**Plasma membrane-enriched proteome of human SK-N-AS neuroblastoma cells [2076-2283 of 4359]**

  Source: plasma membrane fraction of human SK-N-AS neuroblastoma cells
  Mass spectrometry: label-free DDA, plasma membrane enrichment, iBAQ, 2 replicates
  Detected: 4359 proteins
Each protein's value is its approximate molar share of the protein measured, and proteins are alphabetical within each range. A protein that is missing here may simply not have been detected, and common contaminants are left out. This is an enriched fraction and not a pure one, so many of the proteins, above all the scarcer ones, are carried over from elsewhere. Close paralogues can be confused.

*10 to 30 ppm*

| Gene | Accession | Protein name | Annotated in |
| --- | --- | --- | --- |
| ABCB9 | Q9NP78 | ABC-type oligopeptide transporter ABCB9 | lysosome |
| ABHD11 | Q8NFV4 | sn-1-specific diacylglycerol lipase ABHD11 | mitochondrion |
| ABHD16A | O95870 | Phosphatidylserine lipase ABHD16A | membrane |
| ACTL6A | O96019 | Actin-like protein 6A | nucleus |
| ACTR1A | P61163 | Alpha-centractin | cytoplasm and cytoskeleton |
| ACVR1 | Q04771 | Activin receptor type-1 | membrane |
| ADAM22 | Q9P0K1 | Disintegrin and metalloproteinase domain-containing protein 22 | cell membrane and cell projection |
| ADAR | P55265 | Double-stranded RNA-specific adenosine deaminase | cytoplasm and nucleus |
| ADSS2 | P30520 | Adenylosuccinate synthetase isozyme 2 | cytoplasm and mitochondrion |
| ALG10/ALG10B | Q5BKT4 | Dol-P-Glc:Glc(2)Man(9)GlcNAc(2)-PP-Dol alpha-1,2-glucosyltransferase | endoplasmic reticulum |
| ALG3 | Q92685 | Dol-P-Man:Man(5)GlcNAc(2)-PP-Dol alpha-1,3-mannosyltransferase | endoplasmic reticulum |
| ANKH | Q9HCJ1 | Mineralization regulator ANKH | cell membrane |
| AP3S1 | Q92572 | AP-3 complex subunit sigma-1 | Golgi and cytoplasmic vesicle membrane |
| ATXN10 | Q9UBB4 | Ataxin-10 | cytoplasm and perinuclear region |
| B4GALT1 | P15291 | Beta-1,4-galactosyltransferase 1 | Golgi and cell membrane |
| BMPR1A | P36894 | Bone morphogenetic protein receptor type-1A | cell membrane and cell surface |
| BTF3 | P20290 | Transcription factor BTF3 | cytoplasm and nucleus |
| BTN3A3 | O00478 | Butyrophilin subfamily 3 member A3 | cell membrane |
| C12orf57 | Q99622 | Protein C10 | cytoplasm |
| C1orf198 | Q9H425 | Uncharacterized protein C1orf198 | cytoplasm |
| CAMLG | P49069 | Guided entry of tail-anchored proteins factor CAMLG | endoplasmic reticulum |
| CAPN2 | P17655 | Calpain-2 catalytic subunit | cytoplasm and cell membrane |
| CAPN5 | O15484 | Calpain-5 |  |
| CAPRIN1 | Q14444 | Caprin-1 | cytoplasm and cytoplasmic ribonucleoprotein granule |
| CARD19 | Q96LW7 | Caspase recruitment domain-containing protein 19 | nucleus and endoplasmic reticulum |
| CBR1 | P16152 | Carbonyl reductase [NADPH] 1 | cytoplasm |
| CHST12 | Q9NRB3 | Carbohydrate sulfotransferase 12 | Golgi |
| CHST14 | Q8NCH0 | Carbohydrate sulfotransferase 14 | Golgi |
| CIAO2B | Q9Y3D0 | Cytosolic iron-sulfur assembly component 2B | nucleus and cytoplasm |
| CLN8 | Q9UBY8 | Protein CLN8 | endoplasmic reticulum |
| CLPB | Q9H078 | Mitochondrial disaggregase | mitochondrion |
| CMSS1 | Q9BQ75 | Protein CMSS1 |  |
| CNNM4 | Q6P4Q7 | Metal transporter CNNM4 | cell membrane |
| COG3 | Q96JB2 | Conserved oligomeric Golgi complex subunit 3 | Golgi |
| COMMD2 | Q86X83 | COMM domain-containing protein 2 | cytoplasm |
| COMMD4 | Q9H0A8 | COMM domain-containing protein 4 | cytoplasm and nucleus |
| COPG2 | Q9UBF2 | Coatomer subunit gamma-2 | cytoplasm and cytosol |
| COPS2 | P61201 | COP9 signalosome complex subunit 2 | cytoplasm and nucleus |
| COPS7B | Q9H9Q2 | COP9 signalosome complex subunit 7b | cytoplasm and nucleus |
| CRELD1 | Q96HD1 | Protein disulfide isomerase CRELD1 | membrane |
| CUL1 | Q13616 | Cullin-1 |  |
| CYFIP1 | Q7L576 | Cytoplasmic FMR1-interacting protein 1 | cytoplasm and perinuclear region |
| CYRIA | Q9H0Q0 | CYFIP-related Rac1 interactor A | membrane |
| DHRS7B | Q6IAN0 | Dehydrogenase/reductase SDR family member 7B | endoplasmic reticulum |
| DHX30 | Q7L2E3 | ATP-dependent RNA helicase DHX30 | cytoplasm and mitochondrion |
| DLAT | P10515 | Dihydrolipoyllysine-residue acetyltransferase component of pyruvate dehydrogenase complex, mitochondrial | mitochondrion |
| DNAAF5 | Q86Y56 | Dynein axonemal assembly factor 5 | cytoplasm and dynein axonemal particle |
| DNPH1 | O43598 | 5-hydroxymethyl-dUMP N-hydrolase | cytoplasm and nucleus |
| DR1 | Q01658 | Protein Dr1 | nucleus |
| EHD4 | Q9H223 | EH domain-containing protein 4 | early endosome membrane and recycling endosome membrane |
| EIF2S1 | P05198 | Eukaryotic translation initiation factor 2 subunit 1 | cytoplasm and stress granule |
| EIF3B | P55884 | Eukaryotic translation initiation factor 3 subunit B | cytoplasm and stress granule |
| EIF3C/EIF3CL | Q99613 | Eukaryotic translation initiation factor 3 subunit C | cytoplasm |
| EIF4E | P06730 | Eukaryotic translation initiation factor 4E | cytoplasm and p-body |
| ENO2 | P09104 | Gamma-enolase | cytoplasm and cell membrane |
| EPHB3 | P54753 | Ephrin type-B receptor 3 | cell membrane and cell projection |
| EWSR1 | Q01844 | RNA-binding protein EWS | nucleus and cytoplasm |
| EXOSC1 | Q9Y3B2 | Exosome complex component CSL4 | nucleus and nucleolus |
| EXOSC8 | Q96B26 | Exosome complex component RRP43 | cytoplasm and nucleus |
| FAM241A | Q8N8J7 | Uncharacterized protein FAM241A | membrane |
| FAR2 | Q96K12 | Fatty acyl-CoA reductase 2 | peroxisome |
| FKBP14 | Q9NWM8 | Peptidyl-prolyl cis-trans isomerase FKBP14 | endoplasmic reticulum |
| FOXRED1 | Q96CU9 | FAD-dependent oxidoreductase domain-containing protein 1 | mitochondrion |
| GDI1 | P31150 | Rab GDP dissociation inhibitor alpha | cytoplasm and Golgi |
| GK/GK3 | P32189 | Glycerol kinase | mitochondrion and nucleus |
| GNPAT | O15228 | Dihydroxyacetone phosphate acyltransferase | peroxisome |
| GOLM1 | Q8NBJ4 | Golgi membrane protein 1 | Golgi |
| GRB2 | P62993 | Growth factor receptor-bound protein 2 | nucleus and cytoplasm |
| GSPT1 | P15170 | Eukaryotic peptide chain release factor GTP-binding subunit ERF3A |  |
| GTF3C4 | Q9UKN8 | General transcription factor 3C polypeptide 4 | nucleus |
| GTPBP10 | A4D1E9 | GTP-binding protein 10 | nucleus and nucleolus |
| GYS1 | P13807 | Glycogen [starch] synthase, muscle |  |
| H1-10 | Q92522 | Histone H1.10 | nucleus and chromosome |
| HK1 | P19367 | Hexokinase-1 | mitochondrion and cytoplasm |
| HPRT1 | P00492 | Hypoxanthine-guanine phosphoribosyltransferase | cytoplasm |
| IARS1 | P41252 | Isoleucine--tRNA ligase, cytoplasmic | cytoplasm and cytosol |
| IFI35 | P80217 | Interferon-induced 35 kDa protein | cytoplasm and nucleus |
| IL6ST | P40189 | Interleukin-6 receptor subunit beta | cell membrane and secreted |
| IMPDH2 | P12268 | Inosine-5'-monophosphate dehydrogenase 2 | cytoplasm and nucleus |
| ISOC1 | Q96CN7 | Isochorismatase domain-containing protein 1 |  |
| JPT1 | Q9UK76 | Jupiter microtubule associated homolog 1 | nucleus and cytoplasm |
| KHSRP | Q92945 | Far upstream element-binding protein 2 | nucleus and cytoplasm |
| KPNA3 | O00505 | Importin subunit alpha-4 | cytoplasm and nucleus |
| LAMA5 | O15230 | Laminin subunit alpha-5 | secreted and extracellular space |
| LAPTM4A | Q15012 | Lysosomal-associated transmembrane protein 4A | endomembrane system |
| LARP4B | Q92615 | La-related protein 4B | cytoplasm and cytosol |
| LARS1 | Q9P2J5 | Leucine--tRNA ligase, cytoplasmic | cytoplasm |
| LDLR | P01130 | Low-density lipoprotein receptor | cell membrane and membrane |
| LEPROTL1 | O95214 | Leptin receptor overlapping transcript-like 1 | membrane |
| LGMN | Q99538 | Legumain | lysosome |
| LMAN2L | Q9H0V9 | VIP36-like protein | endoplasmic reticulum and Golgi |
| LRP1 | Q07954 | Prolow-density lipoprotein receptor-related protein 1 | cell membrane and membrane |
| LRRC8E | Q6NSJ5 | Volume-regulated anion channel subunit LRRC8E | cell membrane and endoplasmic reticulum |
| MAB21L2 | Q9Y586 | Protein mab-21-like 2 | nucleus and cytoplasm |
| MACF1 | Q9UPN3 | Microtubule-actin cross-linking factor 1, isoforms 1/2/3/4/5 | cytoplasm and cytoskeleton |
| MANEA | Q5SRI9 | Glycoprotein endo-alpha-1,2-mannosidase | Golgi |
| MAPK1 | P28482 | Mitogen-activated protein kinase 1 | cytoplasm and cytoskeleton |
| MCCC1 | Q96RQ3 | Methylcrotonoyl-CoA carboxylase subunit alpha, mitochondrial | mitochondrion |
| MCM6 | Q14566 | DNA replication licensing factor MCM6 | nucleus and chromosome |
| MFSD8 | Q8NHS3 | Major facilitator superfamily domain-containing protein 8 | endosome membrane and lysosome |
| MICU1 | Q9BPX6 | Calcium uptake protein 1, mitochondrial | mitochondrion |
| MINDY1 | Q8N5J2 | Ubiquitin carboxyl-terminal hydrolase MINDY-1 |  |
| MLX | Q9UH92 | Max-like protein X | cytoplasm and nucleus |
| MOB4 | Q9Y3A3 | MOB-like protein phocein | cytoplasm and perinuclear region |
| MOSPD2 | Q8NHP6 | Motile sperm domain-containing protein 2 | endoplasmic reticulum |
| MPV17L2 | Q567V2 | Mpv17-like protein 2 | membrane and mitochondrion |
| MRPL14 | Q6P1L8 | Large ribosomal subunit protein uL14m | mitochondrion |
| MRPS2 | Q9Y399 | Small ribosomal subunit protein uS2m | mitochondrion |
| MRPS9 | P82933 | Small ribosomal subunit protein uS9m | mitochondrion |
| MYL3/MYL1 | P08590 | Myosin light chain 3 |  |
| MYO6 | Q9UM54 | Unconventional myosin-VI | Golgi and nucleus |
| NAXE | Q8NCW5 | NAD(P)H-hydrate epimerase | mitochondrion and secreted |
| NEK9 | Q8TD19 | Serine/threonine-protein kinase Nek9 | cytoplasm and nucleus |
| NEO1 | Q92859 | Neogenin | cell membrane |
| NIBAN2 | Q96TA1 | Protein Niban 2 | cytoplasm and cytosol |
| NME3 | Q13232 | Nucleoside diphosphate kinase 3 | mitochondrion and cytoplasm |
| NOC2L | Q9Y3T9 | Nucleolar complex protein 2 homolog | nucleus and nucleoplasm |
| NOP53 | Q9NZM5 | Ribosome biogenesis protein NOP53 | nucleus and nucleolus |
| NPEPPS | P55786 | Puromycin-sensitive aminopeptidase | cytoplasm and cytosol |
| NRCAM | Q92823 | Neuronal cell adhesion molecule | cell membrane and cell projection |
| NTNG1 | Q9Y2I2 | Netrin-G1 | cell membrane |
| NUDT5 | Q9UKK9 | ADP-sugar pyrophosphatase | nucleus |
| NUP205 | Q92621 | Nuclear pore complex protein Nup205 | nucleus and nuclear pore complex |
| OLA1 | Q9NTK5 | Obg-like ATPase 1 | cytoplasm and nucleus |
| P3H3 | Q8IVL6 | Prolyl 3-hydroxylase 3 | endoplasmic reticulum |
| PARK7 | Q99497 | Parkinson disease protein 7 | cell membrane and cytoplasm |
| PBXIP1 | Q96AQ6 | Pre-B-cell leukemia transcription factor-interacting protein 1 | cytoplasm and cytoskeleton |
| PDF | Q9HBH1 | Peptide deformylase, mitochondrial | mitochondrion |
| PDGFRB | P09619 | Platelet-derived growth factor receptor beta | cell membrane and cytoplasmic vesicle |
| PDHB | P11177 | Pyruvate dehydrogenase E1 component subunit beta, mitochondrial | mitochondrion |
| PEDS1 | A5PLL7 | Plasmanylethanolamine desaturase 1 | endoplasmic reticulum |
| PEX14 | O75381 | Peroxisomal membrane protein PEX14 | peroxisome |
| PEX16 | Q9Y5Y5 | Peroxisomal membrane protein PEX16 | peroxisome |
| PFDN5 | Q99471 | Prefoldin subunit 5 | nucleus and cytoplasm |
| PFKM | P08237 | ATP-dependent 6-phosphofructokinase, muscle type | cytoplasm |
| PIP4K2A | P48426 | Phosphatidylinositol 5-phosphate 4-kinase type-2 alpha | cell membrane and nucleus |
| PNPT1 | Q8TCS8 | Polyribonucleotide nucleotidyltransferase 1, mitochondrial | cytoplasm and mitochondrion |
| PPFIA2 | O75334 | Liprin-alpha-2 | cytoplasm and cell surface |
| PPP1R18 | Q6NYC8 | Phostensin | cytoplasm and cytoskeleton |
| PPP1R9B | Q96SB3 | Neurabin-2 | cytoplasm and cytoskeleton |
| PPP2R2A | P63151 | Serine/threonine-protein phosphatase 2A 55 kDa regulatory subunit B alpha isoform |  |
| PPP6C | O00743 | Serine/threonine-protein phosphatase 6 catalytic subunit | mitochondrion and cytoplasm |
| PRPF6 | O94906 | Pre-mRNA-processing factor 6 | nucleus and nucleoplasm |
| PRRC1 | Q96M27 | Protein PRRC1 | Golgi and cytoplasm |
| PSMD3 | O43242 | 26S proteasome non-ATPase regulatory subunit 3 |  |
| PSMD8 | P48556 | 26S proteasome non-ATPase regulatory subunit 8 |  |
| PSPC1 | Q8WXF1 | Paraspeckle component 1 | nucleus and nucleolus |
| QSOX1 | O00391 | Sulfhydryl oxidase 1 | Golgi and secreted |
| RAE1 | P78406 | mRNA export factor RAE1 | cytoplasm and nucleus |
| RETREG2 | Q8NC44 | Reticulophagy regulator 2 | endoplasmic reticulum |
| RFC2 | P35250 | Replication factor C subunit 2 | nucleus |
| RHBDF2 | Q6PJF5 | Inactive rhomboid protein 2 | endoplasmic reticulum and cell membrane |
| RNF126 | Q9BV68 | E3 ubiquitin-protein ligase RNF126 | cytoplasm and nucleus |
| RNH1 | P13489 | Ribonuclease inhibitor | cytoplasm and nucleus |
| RNPS1 | Q15287 | RNA-binding protein with serine-rich domain 1 | nucleus and cytoplasm |
| ROR2 | Q01974 | Tyrosine-protein kinase transmembrane receptor ROR2 | cell membrane |
| RPA2 | P15927 | Replication protein A 32 kDa subunit | nucleus and pml body |
| RRP1B | Q14684 | Ribosomal RNA processing protein 1 homolog B | nucleus and nucleolus |
| RTN1 | Q16799 | Reticulon-1 | endoplasmic reticulum and Golgi |
| SAC3D1 | A6NKF1 | SAC3 domain-containing protein 1 | cytoplasm and cytoskeleton |
| SAR1A | Q9NR31 | Small COPII coat GTPase SAR1A | endoplasmic reticulum and Golgi |
| SEPTIN11 | Q9NVA2 | Septin-11 | cytoplasm and cytoskeleton |
| SF3B2 | Q13435 | Splicing factor 3B subunit 2 | nucleus |
| SF3B5 | Q9BWJ5 | Splicing factor 3B subunit 5 | nucleus |
| SFXN4 | Q6P4A7 | Sideroflexin-4 | mitochondrion |
| SGTA | O43765 | Small glutamine-rich tetratricopeptide repeat-containing protein alpha | cytoplasm and nucleus |
| SH3GL1 | Q99961 | Endophilin-A2 | cytoplasm and early endosome membrane |
| SHOC2 | Q9UQ13 | Leucine-rich repeat protein SHOC-2 | cytoplasm and nucleus |
| SLC20A2 | Q08357 | Sodium-dependent phosphate transporter 2 | cell membrane and apical cell membrane |
| SLC25A19 | Q9HC21 | Mitochondrial thiamine pyrophosphate carrier | mitochondrion |
| SLC25A25 | Q6KCM7 | Mitochondrial adenyl nucleotide antiporter SLC25A25 | mitochondrion |
| SLC27A2 | O14975 | Long-chain fatty acid transport protein 2 | endoplasmic reticulum and peroxisome |
| SLC29A1 | Q99808 | Equilibrative nucleoside transporter 1 | basolateral cell membrane and apical cell membrane |
| SLC2A13 | Q96QE2 | Proton myo-inositol cotransporter | cell membrane |
| SLC35B1 | P78383 | Solute carrier family 35 member B1 | endoplasmic reticulum |
| SLC36A1 | Q7Z2H8 | Proton-coupled amino acid transporter 1 | cell membrane and apical cell membrane |
| SLC38A6 | Q8IZM9 | Solute carrier family 38 member 6 | cell membrane and synapse |
| SLC39A6 | Q13433 | Zinc transporter ZIP6 | cell membrane and cell projection |
| SLC7A11 | Q9UPY5 | Cystine/glutamate transporter | cell membrane and cell projection |
| SMARCA5 | O60264 | SWI/SNF-related matrix-associated actin-dependent regulator of chromatin subfamily A member 5 | nucleus and chromosome |
| SMARCC2 | Q8TAQ2 | SWI/SNF complex subunit SMARCC2 | nucleus |
| SNX11 | Q9Y5W9 | Sorting nexin-11 | cell membrane and endosome |
| SNX17 | Q15036 | Sorting nexin-17 | cytoplasm and early endosome |
| ST3GAL1 | Q11201 | CMP-N-acetylneuraminate-beta-galactosamide-alpha-2,3-sialyltransferase 1 | Golgi and secreted |
| ST3GAL4 | Q11206 | CMP-N-acetylneuraminate-beta-galactosamide-alpha-2,3-sialyltransferase 4 | Golgi and secreted |
| STK26 | Q9P289 | Serine/threonine-protein kinase 26 | cytoplasm and Golgi |
| SUCLA2 | Q9P2R7 | Succinate--CoA ligase [ADP-forming] subunit beta, mitochondrial | mitochondrion |
| TAP2 | Q03519 | Antigen peptide transporter 2 | endoplasmic reticulum |
| THBS1 | P07996 | Thrombospondin-1 | secreted and cell surface |
| TMEM268 | Q5VZI3 | Transmembrane protein 268 | cell membrane |
| TNFRSF21 | O75509 | Tumor necrosis factor receptor superfamily member 21 | cell membrane |
| TOLLIP | Q9H0E2 | Toll-interacting protein | cytoplasm and endosome |
| TOR4A | Q9NXH8 | Torsin-4A | membrane |
| TRIM4 | Q9C037 | E3 ubiquitin-protein ligase TRIM4 | cytoplasm |
| TRIP12 | Q14669 | E3 ubiquitin-protein ligase TRIP12 | nucleus and nucleoplasm |
| TRIP6 | Q15654 | Thyroid receptor-interacting protein 6 | cytoplasm and cytoskeleton |
| TSFM | P43897 | Elongation factor Ts, mitochondrial | mitochondrion |
| TSNAX | Q99598 | Translin-associated protein X | cytoplasm and perinuclear region |
| TWF1 | Q12792 | Twinfilin-1 | cytoplasm and cytoskeleton |
| TXNDC17 | Q9BRA2 | Thioredoxin domain-containing protein 17 | cytoplasm |
| UBE2I | P63279 | SUMO-conjugating enzyme UBC9 | nucleus and cytoplasm |
| UGCG | Q16739 | Ceramide glucosyltransferase | Golgi |
| UROD | P06132 | Uroporphyrinogen decarboxylase | cytoplasm and cytosol |
| VANGL1 | Q8TAA9 | Vang-like protein 1 | cell membrane |
| VCL | P18206 | Vinculin | cell membrane and cell junction |
| VPS4A | Q9UN37 | Vacuolar protein sorting-associated protein 4A | late endosome membrane and midbody |
| WDR1 | O75083 | WD repeat-containing protein 1 | cytoplasm and cytoskeleton |
| ZDHHC17 | Q8IUH5 | Palmitoyltransferase ZDHHC17 | Golgi and cytoplasmic vesicle membrane |